# SG1 (protein SLOW GREEN 1, chloroplastic) in Arabidopsis thaliana

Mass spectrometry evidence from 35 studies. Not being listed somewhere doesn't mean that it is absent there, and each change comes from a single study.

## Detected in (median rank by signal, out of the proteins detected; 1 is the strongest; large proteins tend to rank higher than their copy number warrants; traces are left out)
* whole plant | no. 1800 of 4600 (5 studies, 640 to 3100)
* leaf | no. 1600 of 3100 (6 studies, 1100 to 2000)
* seedling | no. 2100 of 4700 (15 studies, middle half 1600 to 2300)
* leaf epidermis (Arabidopsis thaliana with Fusarium graminearum) | no. 2100 of 3600 (1 study)
* leaf epidermis | no. 2100 of 3700 (1 study)
* cell suspension culture | no. 2900 of 4800 (1 study)
* shoot | no. 3300 of 5200 (2 studies, 2500 to 4000)
* seed | no. 4000 of 7800 (1 study)
* cultured cells | no. 3400 of 5100 (2 studies, 2300 to 4400)

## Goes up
* pNHP1 line vs wild type [leaves of 28-day-old Arabidopsis thaliana plants]: 1.7x (n=3)
* 48 h vs 26 h after imbibition [seeds of Arabidopsis thaliana Col-0]: 2.5x (n=3)

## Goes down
* lincomycin vs untreated, in Col-0 [6-day-old Arabidopsis thaliana Col-0 seedlings]: 2.7x (n=3)
* nitrogen starvation vs control with nitrogen, in atg5 knockout [Arabidopsis thaliana plants]: 1.8x (n=4)